SCO5552 – Regulator, Streptomyces coelicolor

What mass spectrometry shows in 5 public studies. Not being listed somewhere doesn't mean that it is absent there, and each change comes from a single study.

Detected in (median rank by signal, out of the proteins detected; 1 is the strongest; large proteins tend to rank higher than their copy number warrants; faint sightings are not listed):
cultured cells | no. 800 of 1800 (4 studies, 600 to 970)

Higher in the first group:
mycelium of Streptomyces coelicolor M1152 from batch fermentations vs mycelium of Streptomyces coelicolor M145 from batch fermentations | M1152 vs M145 at 33 h after inoculation | 1.8x (n=3)
Streptomyces coelicolor colonies grown on SFM agar | strain 2H1A vs wild type | 1.7x (n=3)
Streptomyces coelicolor colonies grown on SFM agar | strain 2H1I vs wild type | 1.6x (n=3)
Streptomyces coelicolor colonies grown on SFM agar | strain 8H1B vs wild type | 1.7x (n=3)
Streptomyces coelicolor colonies grown on SFM agar | strain 9H1B vs wild type | 1.7x (n=3)

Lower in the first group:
70S ribosome fractions from Streptomyces coelicolor A3(2) wblC deletion mutant cells vs 70S ribosome fractions from wild-type Streptomyces coelicolor A3(2) cells | wblC deletion vs wild type, both treated with tetracycline | 2.1x (n=4)